Title: Trypanosoma cruzi Tc00.1047053506551.10 – Nodulin-like domain-containing protein

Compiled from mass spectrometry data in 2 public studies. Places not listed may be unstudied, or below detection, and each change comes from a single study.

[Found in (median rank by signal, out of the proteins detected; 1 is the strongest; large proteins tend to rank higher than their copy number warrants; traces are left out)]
• epimastigotes  rank 750 of 7500 (1 study)
• trypomastigotes  rank 680 of 3400 (1 study)
• cultured cells  rank 1200 of 1900 (1 study)